Title: Pseudomonas aeruginosa Putative nitroreductase (drgA)

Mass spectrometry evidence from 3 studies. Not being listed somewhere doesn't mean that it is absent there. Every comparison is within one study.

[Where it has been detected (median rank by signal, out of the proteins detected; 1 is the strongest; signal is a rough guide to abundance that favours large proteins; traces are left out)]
- pellicle biofilm; #470 of 1800 (1 study)
- cultured cells; #1500 of 2400 (2 studies, 1100 to 1900)

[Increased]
- nutrient-replete growth vs 48 h nitrogen starvation [Pseudomonas aeruginosa UCBPP-PA14 cells in MOPS minimal medium]: 13x (n=4)